== TG 14:1_17:1_18:1 ==

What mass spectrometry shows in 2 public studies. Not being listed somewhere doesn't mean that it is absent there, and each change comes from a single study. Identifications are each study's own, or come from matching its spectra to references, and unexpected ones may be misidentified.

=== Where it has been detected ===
* HCT116 spheroids (Homo sapiens) [1 study]
* HT-29 spheroids (Homo sapiens) [1 study]
* white adipose tissue (Homo sapiens) [1 study]